## Mitochondrial pyrimidine nucleotide transporter RIM2 (RIM2), Saccharomyces cerevisiae

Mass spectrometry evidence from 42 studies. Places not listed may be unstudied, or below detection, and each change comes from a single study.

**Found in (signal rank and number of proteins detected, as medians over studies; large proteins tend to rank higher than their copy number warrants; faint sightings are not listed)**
• cultured cells: no. 2000 of 3800 (32 studies, middle half 1500 to 2200)

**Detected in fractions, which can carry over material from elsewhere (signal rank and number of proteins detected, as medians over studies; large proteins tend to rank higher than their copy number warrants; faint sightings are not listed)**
• cultured cells, mitochondria: no. 530 of 2800 (5 studies, 290 to 660)
• cultured cells, 3,000 g pellet: no. 770 of 3900 (1 study)
• cultured cells, 1,000 g pellet: no. 870 of 3900 (1 study)
• cultured cells, vacuolar membrane: no. 780 of 2600 (1 study)

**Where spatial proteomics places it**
• mitochondrion: yeast cells

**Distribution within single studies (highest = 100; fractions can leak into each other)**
• fractions of cultured cells: 3,000 g pellet 100, 1,000 g pellet 81, 6,000 g pellet 25

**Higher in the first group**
• atg13 deletion vs wild type, both under nitrogen starvation, in Saccharomyces cerevisiae W303-derived yeast cells: 1.7-fold (n=3)
• ethanol vs glucose as carbon source, wild type, in Saccharomyces cerevisiae cells: 2.1-fold (n=4)

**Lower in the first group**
• nitrogen limitation (C/N 50) vs carbon limitation, in Saccharomyces cerevisiae chemostat cultures at dilution rate 0.2 per hour: 1.5-fold (n=2)
• nitrogen limitation (C/N 115) vs carbon limitation, in Saccharomyces cerevisiae chemostat cultures at dilution rate 0.2 per hour: 1.7-fold (n=2)
• ups1Δ vs wild type, in Saccharomyces cerevisiae cells grown in synthetic complete glucose medium: 4.2-fold (n=4)
• 37 °C for 60 min vs 25 °C, Hsf1-depleted Msn2/4-deleted cells, in Saccharomyces cerevisiae cells: 1.7-fold (n=3)
• PSD1 overexpression import stress vs no stress, in whole-cell lysates of W303 yeast expressing V5-Pdr3: 1.5-fold (n=3)

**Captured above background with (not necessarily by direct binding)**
• Mcm4-GFP pull-down vs untagged control, both untreated, in GFP-trap pull-downs from Saccharomyces cerevisiae W303 cells: 2.3-fold (n=4)
• GFP-Mrp17 pull-down vs GFP alone, in anti-GFP pull-downs from Saccharomyces cerevisiae cells expressing GFP, induced with galactose for 5 h: 2.5-fold (n=4)
• Psd1-His vs untagged wild type, in Psd1-His containing complexes from mitochondria of Saccharomyces cerevisiae: 8.2-fold (n=4)
• intermembrane space APEX vs no APEX, wild type, in streptavidin pull-downs of biotinylated proteins from isolated mitochondria of Saccharomyces cerevisiae: 4.1-fold (n=4)